Proteins co-purifying with GFP-tagged GTPBP4 in human HCT116 colon cancer cells

GTPBP4, the human homologue of yeast Nog1, is a nucleolar GTPase that binds precursors of the large (60S) ribosomal subunit and travels with them until late cytoplasmic maturation. GFP-tagged GTPBP4 was captured on GFP-trap beads from SILAC-labelled HCT116 cells and compared with control cells. These cells also carry an inducible degron on CINP, a component of the 55LCC complex, but they were left untreated here.

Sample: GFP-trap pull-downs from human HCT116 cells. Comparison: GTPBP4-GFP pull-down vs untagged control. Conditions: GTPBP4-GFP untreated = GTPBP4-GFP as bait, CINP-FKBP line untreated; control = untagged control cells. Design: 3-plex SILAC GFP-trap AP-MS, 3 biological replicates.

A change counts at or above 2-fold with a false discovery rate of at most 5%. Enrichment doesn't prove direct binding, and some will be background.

Of 590 proteins tested, 57 were enriched.

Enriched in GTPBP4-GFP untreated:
GTPBP4	13x, 3/3 agree, q=5e-05
PUM3	9.8x, 3/3 agree, q=8e-05
H2BC12/H2BC12L	6.3x, 3/3 agree, q=0.0002
H2AZ2/H2AZ1	5.9x, 3/3 agree, q=0.0003
RPL7L1	4.9x, 2/2 agree, q=0.0009
EIF6	4.8x, 3/3 agree, q=0.0005
H2BC5/H2BC13	4.7x, 3/3 agree, q=0.0003
RSL24D1	4.6x, 3/3 agree, q=0.0003
SUPT16H	4.5x, 3/3 agree, q=0.0003
UTP6	4.2x, 2/2 agree, q=0.002
H2BC21	4.1x, 3/3 agree, q=0.0008
RRP15	4.1x, 2/2 agree, q=0.002
H2AC14/H2AC12/H2AC18/…	3.8x, 3/3 agree, q=0.0007
H4C1	3.7x, 3/3 agree, q=0.0006
SNU13	3.7x, 3/3 agree, q=0.0005
SSRP1	3.6x, 3/3 agree, q=0.0009
RPF2	3.5x, 3/3 agree, q=0.002
BOP1	3.5x, 3/3 agree, q=0.0007
NIP7	3.3x, 3/3 agree, q=0.004
WDR36	3.2x, 3/3 agree, q=0.002
WDR74	3.2x, 2/2 agree, q=0.005
MACROH2A1	3.1x, 3/3 agree, q=0.0009
RCC1	3.1x, 2/2 agree, q=0.005
NOP2	3x, 3/3 agree, q=0.003
NIFK	3x, 3/3 agree, q=0.004
DDX27	3x, 3/3 agree, q=0.001
KHSRP	2.9x, 3/3 agree, q=0.001
NOLC1	2.9x, 3/3 agree, q=0.001
CBX3	2.9x, 2/2 agree, q=0.004
WDR46	2.9x, 2/2 agree, q=0.005
PPAN	2.8x, 3/3 agree, q=0.001
SREK1IP1	2.8x, 3/3 agree, q=0.002
RRS1	2.7x, 3/3 agree, q=0.002
H3C15/H3-4/H3-3A/…	2.7x, 3/3 agree, q=0.002
DNTTIP2	2.7x, 2/2 agree, q=0.005
H2AC6/H2AC25/H2AC4	2.7x, 3/3 agree, q=0.002
FTSJ3	2.7x, 3/3 agree, q=0.002
WDR3	2.5x, 3/3 agree, q=0.003
PES1	2.5x, 3/3 agree, q=0.002
HNRNPUL2	2.5x, 2/2 agree, q=0.008
IMP3	2.5x, 2/2 agree, q=0.01
MCM3	2.4x, 3/3 agree, q=0.002
DDX56	2.4x, 3/3 agree, q=0.002
WDR75	2.3x, 2/2 agree, q=0.01
CCDC86	2.2x, 2/2 agree, q=0.02
SAFB	2.2x, 3/3 agree, q=0.003
PAK1IP1	2.2x, 2/2 agree, q=0.02
RPF1	2.2x, 3/3 agree, q=0.02
MAGOH/MAGOHB	2.1x, 2/2 agree, q=0.02
RALY	2.1x, 3/3 agree, q=0.006
NSA2	2.1x, 2/2 agree, q=0.04
EWSR1	2.1x, 3/3 agree, q=0.007
MKI67	2.1x, 3/3 agree, q=0.005
HNRNPC	2.1x, 3/3 agree, q=0.007
GNL2	2x, 3/3 agree, q=0.02
NAT10	2x, 3/3 agree, q=0.01
BCLAF1	2x, 2/2 agree, q=0.02

Many pre-60S assembly factors co-purify with the bait, among them EIF6, RSL24D1, RPF2, BOP1, WDR74, NIP7, NSA2, PPAN, RRP15 and RPL7L1. Histones and the FACT subunits SUPT16H and SSRP1 are also enriched, which is common for nuclear baits captured from whole-cell lysates.